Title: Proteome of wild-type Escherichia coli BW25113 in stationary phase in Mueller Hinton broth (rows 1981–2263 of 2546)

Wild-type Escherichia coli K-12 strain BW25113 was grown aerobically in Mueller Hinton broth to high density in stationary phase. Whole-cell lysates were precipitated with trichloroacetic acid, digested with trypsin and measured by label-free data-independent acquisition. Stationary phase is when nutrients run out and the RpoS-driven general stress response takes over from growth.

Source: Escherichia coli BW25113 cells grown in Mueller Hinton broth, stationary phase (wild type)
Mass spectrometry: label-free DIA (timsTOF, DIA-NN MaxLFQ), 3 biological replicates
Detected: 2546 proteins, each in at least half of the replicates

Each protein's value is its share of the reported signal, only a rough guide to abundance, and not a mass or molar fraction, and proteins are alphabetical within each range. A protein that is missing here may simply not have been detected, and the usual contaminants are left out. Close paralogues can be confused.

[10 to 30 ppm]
Gene,Description
aaeR,HTH-type transcriptional activator AaeR
acpH,Acyl carrier protein phosphodiesterase
acrR,HTH-type transcriptional regulator AcrR
aes,Acetyl esterase
agaR,Putative aga operon transcriptional repressor
alkA,DNA-3-methyladenine glycosylase 2
allC,Allantoate amidohydrolase
amiB,N-acetylmuramoyl-L-alanine amidase AmiB
ampE,Protein AmpE
apbE,FAD:protein FMN transferase
argI,Ornithine carbamoyltransferase subunit I
aroF,"Phospho-2-dehydro-3-deoxyheptonate aldolase, Tyr-sensitive"
arsC,Arsenate reductase
ascG,HTH-type transcriptional regulator AscG
astA,Arginine N-succinyltransferase
astB,N-succinylarginine dihydrolase
atpB,ATP synthase subunit a
basS,Sensor protein BasS
betI,HTH-type transcriptional regulator BetI
bhsA,Multiple stress resistance protein BhsA
bioH,Pimeloyl-[acyl-carrier protein] methyl ester esterase
bisC,Biotin sulfoxide reductase
bluR,HTH-type transcriptional repressor BluR
btsS,Sensor histidine kinase BtsS
btuD,Vitamin B12 import ATP-binding protein BtuD
btuR,Corrinoid adenosyltransferase
caiD,Carnitinyl-CoA dehydratase
ccmE,Cytochrome c-type biogenesis protein CcmE
ccmF,Cytochrome c-type biogenesis protein CcmF
ccmH,Cytochrome c-type biogenesis protein CcmH
cdh,CDP-diacylglycerol pyrophosphatase
cedA,Cell division activator CedA
clsB,Cardiolipin synthase B
cohE,Prophage repressor CohE
creC,Sensor protein CreC
cusR,Transcriptional regulatory protein CusR
cysD,Sulfate adenylyltransferase subunit 2
dacB,D-alanyl-D-alanine carboxypeptidase DacB
dbpA,ATP-dependent RNA helicase DbpA
dcm,DNA-cytosine methyltransferase
dcuC,Anaerobic C4-dicarboxylate transporter DcuC
dcuR,Transcriptional regulatory protein DcuR
dgcP,Diguanylate cyclase DgcP
dgkA,Diacylglycerol kinase
dlgD,"2,3-diketo-L-gulonate reductase"
dppF,Dipeptide transport ATP-binding protein DppF
dsbD,Thiol:disulfide interchange protein DsbD
dsbE,Thiol:disulfide interchange protein DsbE
dsdC,HTH-type transcriptional regulator DsdC
dtpA,Dipeptide and tripeptide permease A
entC,Isochorismate synthase EntC
entE,Enterobactin synthase component E
envZ,Sensor histidine kinase EnvZ
epmA,Elongation factor P--(R)-beta-lysine ligase
epmB,"L-lysine 2,3-aminomutase"
eutQ,Acetate kinase EutQ
evgS,Sensor protein EvgS
exuT,Hexuronate transporter
fdhD,Sulfur carrier protein FdhD
feaB,Phenylacetaldehyde dehydrogenase
fecA,Fe(3+) dicitrate transport protein FecA
feoB,Fe(2+) transporter FeoB
fepB,Ferric enterobactin-binding periplasmic protein FepB
fepC,Ferric enterobactin transport ATP-binding protein FepC
fhlA,Formate hydrogenlyase transcriptional activator FhlA
fhuC,Iron(3+)-hydroxamate import ATP-binding protein FhuC
fimC,Chaperone protein FimC
flgB,Flagellar basal body rod protein FlgB
flgF,Flagellar basal-body rod protein FlgF
flgN,Flagella synthesis protein FlgN
fliI,Flagellum-specific ATP synthase
fliP,Flagellar biosynthetic protein FliP
flk,Flagellar regulator flk
flxA,Protein FlxA
folB,Dihydroneopterin aldolase
folK,2-amino-4-hydroxy-6-hydroxymethyldihydropteridine pyrophosphokinase
frmB,S-formylglutathione hydrolase FrmB
fsaB,Fructose-6-phosphate aldolase 2
fucA,L-fuculose phosphate aldolase
fucK,L-fuculokinase
galS,HTH-type transcriptional regulator GalS
gcvR,Glycine cleavage system transcriptional repressor
glcD,Glycolate oxidase subunit GlcD
glcF,Glycolate oxidase iron-sulfur subunit
glnK,Nitrogen regulatory protein GlnK
glnL,Sensory histidine kinase/phosphatase NtrB
glpA,Anaerobic glycerol-3-phosphate dehydrogenase subunit A
glpB,Anaerobic glycerol-3-phosphate dehydrogenase subunit B
glpE,Thiosulfate sulfurtransferase GlpE
glpG,Rhomboid protease GlpG
glrR,Transcriptional regulatory protein GlrR
glsA2,Glutaminase 2
gltP,Proton/glutamate-aspartate symporter
gltS,Sodium/glutamate symporter
gluQ,Glutamyl-Q tRNA(Asp) synthetase
gntK,Thermoresistant gluconokinase
gntT,High-affinity gluconate transporter
hda,DnaA regulatory inactivator Hda
holA,DNA polymerase III subunit delta
holB,DNA polymerase III subunit delta'
holE,DNA polymerase III subunit theta
hslR,Heat shock protein 15
htrL,Protein HtrL
hybE,Hydrogenase-2 operon protein HybE
hyi,Hydroxypyruvate isomerase
hypD,Hydrogenase maturation factor HypD
hypF,Carbamoyltransferase HypF
iclR,Transcriptional repressor IclR
idnO,5-keto-D-gluconate 5-reductase
ilvH,Acetolactate synthase isozyme 3 small subunit
insE1/insE2/insE3/…,Transposase InsE for insertion sequence IS3A
intF,Prophage integrase IntF
kdpD,Sensor protein KdpD
kduI,4-deoxy-L-threo-5-hexosulose-uronate ketol-isomerase
kptA,RNA 2'-phosphotransferase
leuB,3-isopropylmalate dehydrogenase
leuD,3-isopropylmalate dehydratase small subunit
lipB,Octanoyltransferase
livK,Leucine-specific-binding protein
lolE,Lipoprotein-releasing system transmembrane protein LolE
lptM,LPS-assembly lipoprotein LptM
lysC,Lysine-sensitive aspartokinase 3
lysP,Lysine-specific permease LysP
malI,Maltose regulon regulatory protein MalI
malS,Periplasmic alpha-amylase
mazF,Endoribonuclease toxin MazF
mazG,Nucleoside triphosphate pyrophosphohydrolase
mdoB,Phosphoglycerol transferase I
menE,2-succinylbenzoate--CoA ligase
mepA,Penicillin-insensitive murein endopeptidase
metB,Cystathionine gamma-synthase
metI,D-methionine transport system permease protein MetI
mltC,Membrane-bound lytic murein transglycosylase C
mnaT,L-amino acid N-acyltransferase MnaT
mngR,Mannosyl-D-glycerate transport/metabolism system repressor MngR
mobB,Molybdopterin-guanine dinucleotide biosynthesis adapter protein
mpaA,Murein peptide amidase A
mqo,Malate:quinone oxidoreductase
mrdA,"Peptidoglycan D,D-transpeptidase MrdA"
murJ,Lipid II flippase MurJ
murP,PTS system N-acetylmuramic acid-specific EIIBC component
mutH,DNA mismatch repair protein MutH
mutT,8-oxo-dGTP diphosphatase
nanC,N-acetylneuraminic acid outer membrane channel protein NanC
nanT,Sialic acid transporter NanT
napC,Cytochrome c-type protein NapC
narK,Nitrate/nitrite antiporter NarK
narY,Respiratory nitrate reductase 2 beta chain
nikR,Nickel-responsive regulator
nudK,GDP-mannose pyrophosphatase
nudL,Uncharacterized Nudix hydrolase NudL
ogt,Methylated-DNA--protein-cysteine methyltransferase
pabB,Aminodeoxychorismate synthase component 1
pabC,Aminodeoxychorismate lyase
pdeB,Probable cyclic di-GMP phosphodiesterase PdeB
pdeC,Probable cyclic di-GMP phosphodiesterase PdeC
pdeI,Probable cyclic di-GMP phosphodiesterase PdeI
pdeK,Probable cyclic di-GMP phosphodiesterase PdeK
pflD,Probable dehydratase PflD
pgpC,Phosphatidylglycerophosphatase C
phoA,Alkaline phosphatase
plsY,Probable glycerol-3-phosphate acyltransferase
pmrD,Signal transduction protein PmrD
potB,Spermidine/putrescine transport system permease protein PotB
potC,Spermidine/putrescine transport system permease protein PotC
priB,Replication restart protein PriB
psuG,Pseudouridine-5'-phosphate glycosidase
ptrB,Protease 2
puuB,Gamma-glutamylputrescine oxidoreductase
pyrE,Orotate phosphoribosyltransferase
radD,Putative DNA repair helicase RadD
rbn,Ribonuclease BN
rclA,Probable pyridine nucleotide-disulfide oxidoreductase RclA
recJ,Single-stranded-DNA-specific exonuclease RecJ
recR,Recombination protein RecR
rffG,"dTDP-glucose 4,6-dehydratase 2"
rimK,Ribosomal protein bS6--L-glutamate ligase
rlmA,23S rRNA (guanine(745)-N(1))-methyltransferase
rlmH,Ribosomal RNA large subunit methyltransferase H
rluA,Dual-specificity RNA pseudouridine synthase RluA
rluE,Ribosomal large subunit pseudouridine synthase E
rnhA,Ribonuclease HI
rpoH,RNA polymerase sigma factor RpoH
rsmD,Ribosomal RNA small subunit methyltransferase D
sanA,Protein SanA
sapB,Putrescine export system permease protein SapB
secE,Protein translocase subunit SecE
selU,tRNA 2-selenouridine synthase
sfsA,Sugar fermentation stimulation protein A
srkA,Stress response kinase A
srlA,PTS system glucitol/sorbitol-specific EIIC component
syd,Protein Syd
tag,DNA-3-methyladenine glycosylase 1
tatD,3'-5' ssDNA/RNA exonuclease TatD
tatE,Sec-independent protein translocase protein TatE
tdcA,HTH-type transcriptional regulator TdcA
treF,Cytoplasmic trehalase
trmO,tRNA (adenine(37)-N6)-methyltransferase
truA,tRNA pseudouridine synthase A
tusD,Sulfurtransferase TusD
ubiC,Chorismate pyruvate-lyase
ubiX,Flavin prenyltransferase UbiX
ugpC,sn-glycerol-3-phosphate import ATP-binding protein UgpC
uidA,Beta-glucuronidase
ulaC,Ascorbate-specific PTS system EIIA component
uspC,Universal stress protein C
waaC,Lipopolysaccharide heptosyltransferase 1
waaJ,"Lipopolysaccharide 1,2-glucosyltransferase"
waaO,Lipopolysaccharide glucosyltransferase WaaO
waaQ,Lipopolysaccharide heptosyltransferase 3
waaS,Lipopolysaccharide core biosynthesis protein WaaS
waaY,Lipopolysaccharide core heptose(II) kinase WaaY
wbbJ,Putative lipopolysaccharide biosynthesis O-acetyl transferase WbbJ
wecA,Undecaprenyl-phosphate alpha-N-acetylglucosaminyl 1-phosphate transferase
wecF,TDP-N-acetylfucosamine:lipid II N-acetylfucosaminyltransferase
xerC,Tyrosine recombinase XerC
xylR,Xylose operon regulatory protein
yacC,Uncharacterized protein YacC
yafN,Antitoxin YafN
yafO,mRNA interferase toxin YafO
yafS,Uncharacterized protein YafS
yagF,D-xylonate dehydratase YagF
yajR,Inner membrane transport protein YajR
ybaV,Uncharacterized protein YbaV
ybcL,UPF0098 protein YbcL
ybdR,Uncharacterized zinc-type alcohol dehydrogenase-like protein YbdR
ybfE,Uncharacterized protein YbfE
ybhF,Probable multidrug ABC transporter ATP-binding protein YbhF
ybhS,Probable multidrug ABC transporter permease YbhS
ybiW,Probable dehydratase YbiW
ycbZ,Putative Lon protease homolog
ychJ,UPF0225 protein YchJ
yciC,UPF0259 membrane protein YciC
yciU,Putative double-stranded DNA mimic protein YciU
ycjW,Uncharacterized HTH-type transcriptional regulator YcjW
ydaS,Putative transcriptional regulator YdaS
ydbH,Probable phospholipid transport protein YdbH
ydcI,Uncharacterized HTH-type transcriptional regulator YdcI
ydcT,Uncharacterized ABC transporter ATP-binding protein YdcT
yddE,Uncharacterized isomerase YddE
ydgD,Uncharacterized serine protease YdgD
ydhV,Uncharacterized oxidoreductase YdhV
ydjG,NADH-specific methylglyoxal reductase
yecR,Uncharacterized protein YecR
yeeA,Inner membrane protein YeeA
yegR,Uncharacterized protein YegR
yegU,Uncharacterized protein YegU
yfeW,Putative D-alanyl-D-alanine carboxypeptidase
yfhG,Uncharacterized protein YfhG
yfiC,tRNA1(Val) (adenine(37)-N6)-methyltransferase
yfjD,UPF0053 inner membrane protein YfjD
ygbI,Uncharacterized HTH-type transcriptional regulator YgbI
ygcP,Uncharacterized protein YgcP
ygeX,Diaminopropionate ammonia-lyase
ygfM,Uncharacterized protein YgfM
ygjH,tRNA-binding protein YgjH
yhdP,Intermembrane phospholipid transporter YhdP
yheU,UPF0270 protein YheU
yhfK,Uncharacterized protein YhfK
yhhJ,Inner membrane transport permease YhhJ
yhjC,Uncharacterized HTH-type transcriptional regulator YhjC
yibQ,Uncharacterized protein YibQ
yidQ,Uncharacterized protein YidQ
yihL,Uncharacterized HTH-type transcriptional regulator YihL
yihT,Sulfofructosephosphate aldolase
yijO,Uncharacterized HTH-type transcriptional regulator YijO
yjbB,Putative inorganic phosphate export protein YjbB
yjcE,Uncharacterized Na(+)/H(+) exchanger YjcE
yjhG,D-xylonate dehydratase YjhG
yjjP,Probable succinate transporter subunit YjjP
ymgD,Uncharacterized protein YmgD
ynjA,Uncharacterized protein YnjA
ynjB,Protein YnjB
yobA,Protein YobA
ypeB,Uncharacterized protein YpeB
yphF,ABC transporter periplasmic-binding protein YphF
yphH,Uncharacterized protein YphH
yqgF,Putative pre-16S rRNA nuclease
yqiA,Esterase YqiA
ytjB,Probable inner membrane protein Smp
zntR,HTH-type transcriptional regulator ZntR
znuC,Zinc import ATP-binding protein ZnuC
zraR,Transcriptional regulatory protein ZraR